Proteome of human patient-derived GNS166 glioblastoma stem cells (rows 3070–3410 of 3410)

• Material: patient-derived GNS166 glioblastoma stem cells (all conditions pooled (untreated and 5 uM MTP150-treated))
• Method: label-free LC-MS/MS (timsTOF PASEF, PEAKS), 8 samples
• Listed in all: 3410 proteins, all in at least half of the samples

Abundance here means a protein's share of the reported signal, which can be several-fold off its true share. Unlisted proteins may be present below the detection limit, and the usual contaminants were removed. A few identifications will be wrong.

| Rank | Gene | Description | Abundance (ppm) |
| --- | --- | --- | --- |
| 3070 | MBD2 | Methyl-CpG-binding domain protein 2 | 6.7 |
| 3071 | APLP2 | Amyloid beta precursor like protein 2 | 6.7 |
| 3072 | FRMD5 | FERM domain-containing protein 5 | 6.7 |
| 3073 | CPSF3 | Cleavage and polyadenylation specificity factor subunit 3 | 6.7 |
| 3074 | GLMN | Glomulin | 6.7 |
| 3075 | SLC23A2 | Solute carrier family 23 member 2 | 6.7 |
| 3076 | RILPL1 | RILP-like protein 1 | 6.6 |
| 3077 | RPRD1A | Regulation of nuclear pre-mRNA domain-containing protein 1A | 6.6 |
| 3078 | NRAS | GTPase NRas | 6.6 |
| 3079 | ATAD3B | ATPase family AAA domain-containing protein 3B | 6.6 |
| 3080 | VCPIP1 | Deubiquitinating protein VCPIP1 | 6.6 |
| 3081 | PREX1 | Phosphatidylinositol 3,4,5-trisphosphate-dependent Rac exchanger 1 protein | 6.6 |
| 3082 | WDR41 | WD repeat-containing protein 41 | 6.6 |
| 3083 | KIF3A | Kinesin-like protein KIF3A | 6.6 |
| 3084 | JPH2 | Junctophilin-2 | 6.6 |
| 3085 | AGO2 | Protein argonaute-2 | 6.6 |
| 3086 | MRPL16 | Large ribosomal subunit protein uL16m | 6.5 |
| 3087 | DNAJB6 | DnaJ homolog subfamily B member 6 | 6.5 |
| 3088 | SMARCA2 | SWI/SNF-related matrix-associated actin-dependent regulator of chromatin subfamily A member 2 | 6.5 |
| 3089 | CDK9 | Cyclin-dependent kinase 9 | 6.5 |
| 3090 | APOL2 | Apolipoprotein L2 | 6.4 |
| 3091 | DCTPP1 | dCTP pyrophosphatase 1 | 6.4 |
| 3092 | TACC3 | Transforming acidic coiled-coil-containing protein 3 | 6.4 |
| 3093 | CAVIN3 | Caveolae-associated protein 3 | 6.3 |
| 3094 | PPP6R1 | Serine/threonine-protein phosphatase 6 regulatory subunit 1 | 6.3 |
| 3095 | DDX31 | ATP-dependent DNA helicase DDX31 | 6.3 |
| 3096 | COQ5 | 2-methoxy-6-polyprenyl-1,4-benzoquinol methylase, mitochondrial | 6.3 |
| 3097 | PLSCR1 | Phospholipid scramblase 1 | 6.3 |
| 3098 | MPRIP | Myosin phosphatase Rho-interacting protein | 6.3 |
| 3099 | EXOG | Nuclease EXOG, mitochondrial | 6.3 |
| 3100 | ADI1 | Acireductone dioxygenase | 6.3 |
| 3101 | CDK7 | Cyclin-dependent kinase 7 | 6.2 |
| 3102 | RCL1 | RNA 3'-terminal phosphate cyclase-like protein | 6.2 |
| 3103 | MCUR1 | Mitochondrial calcium uniporter regulator 1 | 6.2 |
| 3104 | PI4KA | Phosphatidylinositol 4-kinase alpha | 6.2 |
| 3105 | RIPOR2 | Rho family-interacting cell polarization regulator 2 | 6.2 |
| 3106 | SETD3 | Actin-histidine N-methyltransferase | 6.2 |
| 3107 | MRPL14 | Large ribosomal subunit protein uL14m | 6.2 |
| 3108 | PPP1R18 | Phostensin | 6.2 |
| 3109 | RBM7 | RNA-binding protein 7 | 6.1 |
| 3110 | STARD13 | StAR-related lipid transfer protein 13 | 6.1 |
| 3111 | PDXP | Chronophin | 6.1 |
| 3112 | PPIP5K2 | Inositol hexakisphosphate and diphosphoinositol-pentakisphosphate kinase 2 | 6.1 |
| 3113 | APP | Amyloid-beta precursor protein | 6.1 |
| 3114 | ATG5 | Autophagy protein 5 | 6.1 |
| 3115 | CCZ1 | Vacuolar fusion protein CCZ1 homolog | 6.1 |
| 3116 | AACS | Acetoacetyl-CoA synthetase | 6.1 |
| 3117 | PABIR2 | PABIR family member 2 | 6.1 |
| 3118 | SCYL1 | N-terminal kinase-like protein | 6 |
| 3119 | PPM1B | Protein phosphatase 1B | 6 |
| 3120 | BCAT1 | Branched-chain-amino-acid aminotransferase, cytosolic | 6 |
| 3121 | TOE1 | Target of EGR1 protein 1 | 6 |
| 3122 | MRPL57 | Large ribosomal subunit protein mL63 | 6 |
| 3123 | CAMK2G | Calcium/calmodulin-dependent protein kinase type II subunit gamma | 6 |
| 3124 | HEATR5A | HEAT repeat-containing protein 5A | 5.9 |
| 3125 | FANCI | Fanconi anemia group I protein | 5.9 |
| 3126 | DCAKD | Dephospho-CoA kinase domain-containing protein | 5.9 |
| 3127 | SPATS2L | SPATS2-like protein | 5.9 |
| 3128 | RDH13 | Retinol dehydrogenase 13 | 5.9 |
| 3129 | MIX23 | Protein MIX23 | 5.9 |
| 3130 | RIF1 | Telomere-associated protein RIF1 | 5.9 |
| 3131 | IWS1 | Protein IWS1 homolog | 5.8 |
| 3132 | ZNF22 | Zinc finger protein 22 | 5.8 |
| 3133 | LAMTOR5 | Ragulator complex protein LAMTOR5 | 5.8 |
| 3134 | WDFY3 | WD repeat and FYVE domain-containing protein 3 | 5.8 |
| 3135 | RELA | Transcription factor p65 | 5.8 |
| 3136 | TJP1 | Tight junction protein 1 | 5.8 |
| 3137 | IFT27 | Intraflagellar transport protein 27 homolog | 5.8 |
| 3138 | RAB27B | Ras-related protein Rab-27B | 5.8 |
| 3139 | TASOR | Protein TASOR | 5.8 |
| 3140 | MAP2 | Microtubule-associated protein 2 | 5.8 |
| 3141 | EIF4E2 | Eukaryotic translation initiation factor 4E type 2 | 5.7 |
| 3142 | TGOLN2 | Trans-Golgi network integral membrane protein 2 | 5.7 |
| 3143 | ITGB8 | Integrin beta-8 | 5.7 |
| 3144 | PYGM | Glycogen phosphorylase, muscle form | 5.7 |
| 3145 | ZNF512 | Zinc finger protein 512 | 5.7 |
| 3146 | C5orf22 | UPF0489 protein C5orf22 | 5.6 |
| 3147 | MRI1 | Methylthioribose-1-phosphate isomerase | 5.6 |
| 3148 | ANKZF1 | tRNA endonuclease ANKZF1 | 5.6 |
| 3149 | AHCYL2 | Adenosylhomocysteinase 3 | 5.6 |
| 3150 | BABAM1 | BRISC and BRCA1-A complex member 1 | 5.6 |
| 3151 | CEP131 | Centrosomal protein of 131 kDa | 5.6 |
| 3152 | AMPH | Amphiphysin | 5.6 |
| 3153 | RFT1 | Man(5)GlcNAc(2)-PP-dolichol translocation protein RFT1 | 5.5 |
| 3154 | WASHC2C | WASH complex subunit 2C | 5.5 |
| 3155 | SERPINI1 | Neuroserpin | 5.5 |
| 3156 | CZIB | CXXC motif containing zinc binding protein | 5.5 |
| 3157 | TSPAN9 | Tetraspanin-9 | 5.5 |
| 3158 | RARS2 | Probable arginine--tRNA ligase, mitochondrial | 5.5 |
| 3159 | ALDH5A1 | Succinate-semialdehyde dehydrogenase, mitochondrial | 5.4 |
| 3160 | COX15 | Heme A synthase COX15 | 5.4 |
| 3161 | ARMCX4 | Armadillo repeat-containing X-linked protein 4 | 5.4 |
| 3162 | SH3BP4 | SH3 domain-binding protein 4 | 5.4 |
| 3163 | UBE2Q1 | Ubiquitin-conjugating enzyme E2 Q1 | 5.3 |
| 3164 | SMARCB1 | SWI/SNF-related matrix-associated actin-dependent regulator of chromatin subfamily B member 1 | 5.3 |
| 3165 | GALE | UDP-glucose 4-epimerase | 5.3 |
| 3166 | SLC25A25 | Mitochondrial adenyl nucleotide antiporter SLC25A25 | 5.3 |
| 3167 | PBRM1 | Protein polybromo-1 | 5.3 |
| 3168 | RAB22A | Ras-related protein Rab-22A | 5.3 |
| 3169 | CDC16 | Cell division cycle protein 16 homolog | 5.3 |
| 3170 | RAB3B | Ras-related protein Rab-3B | 5.2 |
| 3171 | EIPR1 | EARP and GARP complex-interacting protein 1 | 5.2 |
| 3172 | RELCH | RAB11-binding protein RELCH | 5.2 |
| 3173 | EIF1B | Eukaryotic translation initiation factor 1b | 5.1 |
| 3174 | LRRFIP1 | Leucine-rich repeat flightless-interacting protein 1 | 5.1 |
| 3175 | RBPJ | Recombining binding protein suppressor of hairless | 5.1 |
| 3176 | GOLGA3 | Golgin subfamily A member 3 | 5.1 |
| 3177 | ATP13A3 | Polyamine-transporting ATPase 13A3 | 5.1 |
| 3178 | NXN | Nucleoredoxin | 5.1 |
| 3179 | BCHE | Cholinesterase | 5.1 |
| 3180 | CDKN1A | Cyclin-dependent kinase inhibitor 1 | 5.1 |
| 3181 | SBNO1 | Protein strawberry notch homolog 1 | 5.1 |
| 3182 | ARHGAP12 | Rho GTPase-activating protein 12 | 5.1 |
| 3183 | LYPLAL1 | Lysophospholipase-like protein 1 | 5.1 |
| 3184 | ARHGAP18 | Rho GTPase-activating protein 18 | 5.1 |
| 3185 | CTCF | Transcriptional repressor CTCF | 5 |
| 3186 | UBP1 | Upstream-binding protein 1 | 5 |
| 3187 | PPIL3 | Peptidyl-prolyl cis-trans isomerase-like 3 | 5 |
| 3188 | SARS2 | Serine--tRNA ligase, mitochondrial | 5 |
| 3189 | AMFR | E3 ubiquitin-protein ligase AMFR | 4.9 |
| 3190 | PARP2 | Poly [ADP-ribose] polymerase 2 | 4.9 |
| 3191 | BCS1L | Mitochondrial chaperone BCS1 | 4.9 |
| 3192 | PALS1 | Protein PALS1 | 4.9 |
| 3193 | CIAPIN1 | Anamorsin | 4.9 |
| 3194 | GIGYF2 | GRB10-interacting GYF protein 2 | 4.9 |
| 3195 | TP53BP1 | TP53-binding protein 1 | 4.9 |
| 3196 | HS1BP3 | HCLS1-binding protein 3 | 4.9 |
| 3197 | CHD1 | Chromodomain-helicase-DNA-binding protein 1 | 4.9 |
| 3198 | CAMSAP2 | Calmodulin-regulated spectrin-associated protein 2 | 4.8 |
| 3199 | BCKDK | Branched-chain alpha-ketoacid dehydrogenase kinase | 4.8 |
| 3200 | SDR39U1 | Epimerase family protein SDR39U1 | 4.8 |
| 3201 | TGFBR1 | TGF-beta receptor type-1 | 4.8 |
| 3202 | PIP4K2A | Phosphatidylinositol 5-phosphate 4-kinase type-2 alpha | 4.8 |
| 3203 | PHF5A | PHD finger-like domain-containing protein 5A | 4.8 |
| 3204 | CACUL1 | CDK2-associated and cullin domain-containing protein 1 | 4.7 |
| 3205 | DNTTIP2 | Deoxynucleotidyltransferase terminal-interacting protein 2 | 4.7 |
| 3206 | ZNF346 | Zinc finger protein 346 | 4.7 |
| 3207 | OXSM | 3-oxoacyl-[acyl-carrier-protein] synthase, mitochondrial | 4.7 |
| 3208 | OTUD4 | OTU domain-containing protein 4 | 4.7 |
| 3209 | CPSF4 | Cleavage and polyadenylation specificity factor subunit 4 | 4.7 |
| 3210 | UGT8 | 2-hydroxyacylsphingosine 1-beta-galactosyltransferase | 4.7 |
| 3211 | ATOX1 | Copper transport protein ATOX1 | 4.7 |
| 3212 | LGMN | Legumain | 4.6 |
| 3213 | NUDT3 | Diphosphoinositol polyphosphate phosphohydrolase 1 | 4.6 |
| 3214 | RYBP | RING1 and YY1-binding protein | 4.6 |
| 3215 | UBASH3B | Ubiquitin-associated and SH3 domain-containing protein B | 4.6 |
| 3216 | HLA-H | Putative HLA class I histocompatibility antigen, alpha chain H | 4.6 |
| 3217 | ANO10 | Anoctamin-10 | 4.6 |
| 3218 | PIK3CD | Phosphatidylinositol 4,5-bisphosphate 3-kinase catalytic subunit delta isoform | 4.6 |
| 3219 | CD276 | CD276 antigen | 4.6 |
| 3220 | XPO6 | Exportin-6 | 4.5 |
| 3221 | NDUFB9 | NADH dehydrogenase [ubiquinone] 1 beta subcomplex subunit 9 | 4.5 |
| 3222 | UBE4B | Ubiquitin conjugation factor E4 B | 4.5 |
| 3223 | SLC30A1 | Proton-coupled zinc antiporter SLC30A1 | 4.5 |
| 3224 | INTS1 | Integrator complex subunit 1 | 4.5 |
| 3225 | LAMTOR2 | Ragulator complex protein LAMTOR2 | 4.5 |
| 3226 | KLHL7 | Kelch-like protein 7 | 4.5 |
| 3227 | SPAG5 | Sperm-associated antigen 5 | 4.5 |
| 3228 | NCK1 | SH2/SH3 adapter protein NCK1 | 4.4 |
| 3229 | RBFOX2 | RNA binding protein fox-1 homolog 2 | 4.4 |
| 3230 | SH3BGRL | Adapter SH3BGRL | 4.4 |
| 3231 | TRAPPC5 | Trafficking protein particle complex subunit 5 | 4.4 |
| 3232 | RNF213 | E3 ubiquitin-protein ligase RNF213 | 4.4 |
| 3233 | APOBEC3B | DNA dC->dU-editing enzyme APOBEC-3B | 4.3 |
| 3234 | CDK12 | Cyclin-dependent kinase 12 | 4.3 |
| 3235 | NECAP1 | Adaptin ear-binding coat-associated protein 1 | 4.3 |
| 3236 | ABI2 | Abl interactor 2 | 4.3 |
| 3237 | THBS1 | Thrombospondin-1 | 4.3 |
| 3238 | APTX | Aprataxin | 4.3 |
| 3239 | STX18 | Syntaxin-18 | 4.2 |
| 3240 | NR3C1 | Glucocorticoid receptor | 4.2 |
| 3241 | TRIM32 | E3 ubiquitin-protein ligase TRIM32 | 4.2 |
| 3242 | ZNF622 | Cytoplasmic 60S subunit biogenesis factor ZNF622 | 4.2 |
| 3243 | UGGT2 | UDP-glucose:glycoprotein glucosyltransferase 2 | 4.2 |
| 3244 | GTF3C1 | General transcription factor 3C polypeptide 1 | 4.2 |
| 3245 | SREK1 | Splicing regulatory glutamine/lysine-rich protein 1 | 4.1 |
| 3246 | SUN2 | SUN domain-containing protein 2 | 4.1 |
| 3247 | TRIR | Telomerase RNA component interacting RNase | 4.1 |
| 3248 | KIF14 | Kinesin-like protein KIF14 | 4.1 |
| 3249 | CDC42BPB | Serine/threonine-protein kinase MRCK beta | 4 |
| 3250 | CUSTOS | Protein CUSTOS | 4 |
| 3251 | WBP2 | WW domain-binding protein 2 | 4 |
| 3252 | MTX3 | Metaxin-3 | 4 |
| 3253 | OAS2 | 2'-5'-oligoadenylate synthase 2 | 4 |
| 3254 | CHMP2A | Charged multivesicular body protein 2a | 3.9 |
| 3255 | UBE2E1 | Ubiquitin-conjugating enzyme E2 E1 | 3.9 |
| 3256 | TRAPPC4 | Trafficking protein particle complex subunit 4 | 3.9 |
| 3257 | NEK7 | Serine/threonine-protein kinase Nek7 | 3.9 |
| 3258 | DPF2 | Zinc finger protein ubi-d4 | 3.9 |
| 3259 | SLC38A2 | Sodium-coupled neutral amino acid symporter 2 | 3.9 |
| 3260 | AP1S1 | AP-1 complex subunit sigma-1A | 3.9 |
| 3261 | KLC2 | Kinesin light chain 2 | 3.9 |
| 3262 | HOMER3 | Homer protein homolog 3 | 3.8 |
| 3263 | ENPP1 | Ectonucleotide pyrophosphatase/phosphodiesterase family member 1 | 3.8 |
| 3264 | RBBP6 | E3 ubiquitin-protein ligase RBBP6 | 3.7 |
| 3265 | ABCB6 | ATP-binding cassette sub-family B member 6 | 3.7 |
| 3266 | HDAC3 | Histone deacetylase 3 | 3.7 |
| 3267 | AKT3 | RAC-gamma serine/threonine-protein kinase | 3.7 |
| 3268 | LANCL2 | LanC-like protein 2 | 3.7 |
| 3269 | IRF2BP2 | Interferon regulatory factor 2-binding protein 2 | 3.7 |
| 3270 | SGTB | Small glutamine-rich tetratricopeptide repeat-containing protein beta | 3.7 |
| 3271 | PKN1 | Serine/threonine-protein kinase N1 | 3.7 |
| 3272 | HELLS | Lymphoid-specific helicase | 3.7 |
| 3273 | TCF25 | Ribosome quality control complex subunit TCF25 | 3.7 |
| 3274 | USP8 | Ubiquitin carboxyl-terminal hydrolase 8 | 3.6 |
| 3275 | ZDHHC20 | Palmitoyltransferase ZDHHC20 | 3.6 |
| 3276 | KDSR | 3-ketodihydrosphingosine reductase | 3.6 |
| 3277 | KIF20A | Kinesin-like protein KIF20A | 3.6 |
| 3278 | KRAS | GTPase KRas | 3.6 |
| 3279 | HECTD3 | E3 ubiquitin-protein ligase HECTD3 | 3.6 |
| 3280 | DHX29 | ATP-dependent RNA helicase DHX29 | 3.5 |
| 3281 | PRC1 | Protein regulator of cytokinesis 1 | 3.5 |
| 3282 | BCAP29 | B-cell receptor-associated protein 29 | 3.5 |
| 3283 | UQCC2 | Ubiquinol-cytochrome c reductase complex assembly factor 2 | 3.5 |
| 3284 | OSBPL6 | Oxysterol-binding protein-related protein 6 | 3.5 |
| 3285 | AKAP8 | A-kinase anchor protein 8 | 3.4 |
| 3286 | ABHD16A | Phosphatidylserine lipase ABHD16A | 3.4 |
| 3287 | PLCB3 | 1-phosphatidylinositol 4,5-bisphosphate phosphodiesterase beta-3 | 3.4 |
| 3288 | ZC3H4 | Zinc finger CCCH domain-containing protein 4 | 3.4 |
| 3289 | WTAP | Pre-mRNA-splicing regulator WTAP | 3.4 |
| 3290 | NUDT19 | Acyl-coenzyme A diphosphatase NUDT19 | 3.4 |
| 3291 | PUM2 | Pumilio homolog 2 | 3.4 |
| 3292 | MMAB | Corrinoid adenosyltransferase MMAB | 3.4 |
| 3293 | KCTD4 | BTB/POZ domain-containing protein KCTD4 | 3.3 |
| 3294 | USP48 | Ubiquitin carboxyl-terminal hydrolase 48 | 3.3 |
| 3295 | MIPEP | Mitochondrial intermediate peptidase | 3.3 |
| 3296 | XRCC1 | DNA repair protein XRCC1 | 3.3 |
| 3297 | SCAF8 | SR-related and CTD-associated factor 8 | 3.3 |
| 3298 | ENDOG | Endonuclease G, mitochondrial | 3.3 |
| 3299 | TUBGCP4 | Gamma-tubulin complex component 4 | 3.3 |
| 3300 | CTPS2 | CTP synthase 2 | 3.2 |
| 3301 | CKAP2 | Cytoskeleton-associated protein 2 | 3.2 |
| 3302 | PPIH | Peptidyl-prolyl cis-trans isomerase H | 3.2 |
| 3303 | NOL11 | Nucleolar protein 11 | 3.2 |
| 3304 | UAP1L1 | UDP-N-acetylhexosamine pyrophosphorylase-like protein 1 | 3.2 |
| 3305 | CUL4A | Cullin-4A | 3.2 |
| 3306 | AGPAT5 | 1-acyl-sn-glycerol-3-phosphate acyltransferase epsilon | 3.1 |
| 3307 | RAD23A | UV excision repair protein RAD23 homolog A | 3.1 |
| 3308 | MRPS24 | Small ribosomal subunit protein uS3m | 3.1 |
| 3309 | MFGE8 | Lactadherin | 3 |
| 3310 | ANXA3 | Annexin A3 | 3 |
| 3311 | PPP2R3A | Serine/threonine-protein phosphatase 2A regulatory subunit B'' subunit alpha | 3 |
| 3312 | AGTPBP1 | Cytosolic carboxypeptidase 1 | 3 |
| 3313 | PHC2 | Polyhomeotic-like protein 2 | 3 |
| 3314 | TP53BP2 | Apoptosis-stimulating of p53 protein 2 | 3 |
| 3315 | ESF1 | ESF1 homolog | 3 |
| 3316 | MRFAP1 | MORF4 family-associated protein 1 | 3 |
| 3317 | ADISSP | Adipose-secreted signaling protein | 3 |
| 3318 | VPS36 | Vacuolar protein-sorting-associated protein 36 | 3 |
| 3319 | MACROH2A2 | Core histone macro-H2A.2 | 3 |
| 3320 | NELFCD | Negative elongation factor C/D | 2.9 |
| 3321 | GOSR2 | Golgi SNAP receptor complex member 2 | 2.9 |
| 3322 | SPC24 | Kinetochore protein Spc24 | 2.9 |
| 3323 | GSPT2 | Eukaryotic peptide chain release factor GTP-binding subunit ERF3B | 2.8 |
| 3324 | AURKA | Aurora kinase A | 2.8 |
| 3325 | TSC22D2 | TSC22 domain family protein 2 | 2.8 |
| 3326 | NEDD4 | E3 ubiquitin-protein ligase NEDD4 | 2.8 |
| 3327 | NFXL1 | NF-X1-type zinc finger protein NFXL1 | 2.7 |
| 3328 | ITGB5 | Integrin beta-5 | 2.7 |
| 3329 | EPPK1 | Epiplakin | 2.7 |
| 3330 | SPECC1L | Cytospin-A | 2.7 |
| 3331 | RHOT1 | Mitochondrial Rho GTPase 1 | 2.7 |
| 3332 | CDY1 | Testis-specific chromodomain protein Y 1 | 2.7 |
| 3333 | PCYT1A | Choline-phosphate cytidylyltransferase A | 2.6 |
| 3334 | PIP4K2B | Phosphatidylinositol 5-phosphate 4-kinase type-2 beta | 2.5 |
| 3335 | SEPTIN8 | Septin-8 | 2.5 |
| 3336 | ARHGEF10 | Rho guanine nucleotide exchange factor 10 | 2.5 |
| 3337 | HABP4 | Intracellular hyaluronan-binding protein 4 | 2.5 |
| 3338 | HMGN3 | High mobility group nucleosome-binding domain-containing protein 3 | 2.5 |
| 3339 | NOP14 | Nucleolar protein 14 | 2.5 |
| 3340 | MYL9 | Myosin regulatory light polypeptide 9 | 2.5 |
| 3341 | PLD1 | Phospholipase D1 | 2.4 |
| 3342 | UFSP2 | Ufm1-specific protease 2 | 2.4 |
| 3343 | IKBKB | Inhibitor of nuclear factor kappa-B kinase subunit beta | 2.4 |
| 3344 | URB2 | Unhealthy ribosome biogenesis protein 2 homolog | 2.4 |
| 3345 | NFIB | Nuclear factor 1 B-type | 2.3 |
| 3346 | PRKCD | Protein kinase C delta type | 2.3 |
| 3347 | MCM3AP | Germinal-center associated nuclear protein | 2.3 |
| 3348 | EZH2 | Histone-lysine N-methyltransferase EZH2 | 2.3 |
| 3349 | DIP2B | Disco-interacting protein 2 homolog B | 2.3 |
| 3350 | GOLM1 | Golgi membrane protein 1 | 2.3 |
| 3351 | RAB3IP | Rab-3A-interacting protein | 2.3 |
| 3352 | CLIC6 | Chloride intracellular channel protein 6 | 2.3 |
| 3353 | SYNRG | Synergin gamma | 2.3 |
| 3354 | SPATS2 | Spermatogenesis-associated serine-rich protein 2 | 2.2 |
| 3355 | CLCC1 | Chloride channel CLIC-like protein 1 | 2.2 |
| 3356 | NUDT11 | Diphosphoinositol polyphosphate phosphohydrolase 3-beta | 2.2 |
| 3357 | DNAJB4 | DnaJ homolog subfamily B member 4 | 2.1 |
| 3358 | PPM1F | Protein phosphatase 1F | 2.1 |
| 3359 | STK11IP | Serine/threonine-protein kinase 11-interacting protein | 2.1 |
| 3360 | FYCO1 | FYVE and coiled-coil domain-containing protein 1 | 2.1 |
| 3361 | FERMT1 | Fermitin family homolog 1 | 2.1 |
| 3362 | PCDH17 | Protocadherin-17 | 2.1 |
| 3363 | ACTR1B | Beta-centractin | 2 |
| 3364 | CDYL | Chromodomain Y-like protein | 2 |
| 3365 | GALNT7 | N-acetylgalactosaminyltransferase 7 | 2 |
| 3366 | SAMD9 | Sterile alpha motif domain-containing protein 9 | 2 |
| 3367 | SEPTIN6 | Septin-6 | 2 |
| 3368 | TRIM26 | Tripartite motif-containing protein 26 | 1.9 |
| 3369 | ATP4A | Potassium-transporting ATPase alpha chain 1 | 1.9 |
| 3370 | BASP1 | Brain acid soluble protein 1 | 1.9 |
| 3371 | LRP1 | Prolow-density lipoprotein receptor-related protein 1 | 1.9 |
| 3372 | COG4 | Conserved oligomeric Golgi complex subunit 4 | 1.9 |
| 3373 | PNPLA6 | Patatin-like phospholipase domain-containing protein 6 | 1.8 |
| 3374 | PRKAR2B | cAMP-dependent protein kinase type II-beta regulatory subunit | 1.8 |
| 3375 | ENSA | Alpha-endosulfine | 1.7 |
| 3376 | KRT19 | Keratin, type I cytoskeletal 19 | 1.7 |
| 3377 | ERAL1 | GTPase Era, mitochondrial | 1.7 |
| 3378 | UBE2S | Ubiquitin-conjugating enzyme E2 S | 1.7 |
| 3379 | TIMMDC1 | Complex I assembly factor TIMMDC1, mitochondrial | 1.6 |
| 3380 | ZMYM3 | Zinc finger MYM-type protein 3 | 1.6 |
| 3381 | BMP2K | BMP-2-inducible protein kinase | 1.6 |
| 3382 | RAB33B | Ras-related protein Rab-33B | 1.6 |
| 3383 | GOPC | Golgi-associated PDZ and coiled-coil motif-containing protein | 1.6 |
| 3384 | SRC | Proto-oncogene tyrosine-protein kinase Src | 1.6 |
| 3385 | POM121C | Nuclear envelope pore membrane protein POM 121C | 1.6 |
| 3386 | USP13 | Ubiquitin carboxyl-terminal hydrolase 13 | 1.5 |
| 3387 | CCDC88A | Girdin | 1.5 |
| 3388 | TRIP12 | E3 ubiquitin-protein ligase TRIP12 | 1.5 |
| 3389 | PNMA2 | Paraneoplastic antigen Ma2 | 1.4 |
| 3390 | SRPK2 | SRSF protein kinase 2 | 1.4 |
| 3391 | ZC3H7B | Zinc finger CCCH domain-containing protein 7B | 1.4 |
| 3392 | MPZL1 | Myelin protein zero-like protein 1 | 1.3 |
| 3393 | IQGAP2 | Ras GTPase-activating-like protein IQGAP2 | 1.3 |
| 3394 | TRNT1 | CCA tRNA nucleotidyltransferase 1, mitochondrial | 1.3 |
| 3395 | AGRN | Agrin | 1.3 |
| 3396 | WASL | Actin nucleation-promoting factor WASL | 1.2 |
| 3397 | WDR45B | WD repeat domain phosphoinositide-interacting protein 3 | 1.2 |
| 3398 | RTF2 | Replication termination factor 2 | 1.2 |
| 3399 | STK10 | Serine/threonine-protein kinase 10 | 1.2 |
| 3400 | NOMO2 | BOS complex subunit NOMO2 | 1.1 |
| 3401 | MBLAC2 | Acyl-coenzyme A thioesterase MBLAC2 | 1.1 |
| 3402 | CLPX | ATP-dependent clpX-like chaperone, mitochondrial | 1.1 |
| 3403 | GPC6 | Glypican-6 | 1 |
| 3404 | NMT2 | Glycylpeptide N-tetradecanoyltransferase 2 | 0.89 |
| 3405 | XPO4 | Exportin-4 | 0.85 |
| 3406 | SDSL | Serine dehydratase-like | 0.82 |
| 3407 | GPAT4 | Glycerol-3-phosphate acyltransferase 4 | 0.67 |
| 3408 | RANBP10 | Ran-binding protein 10 | 0.6 |
| 3409 | TTI2 | TELO2-interacting protein 2 | 0.57 |
| 3410 | NACA4P | Putative nascent polypeptide-associated complex subunit alpha-like protein | 0.56 |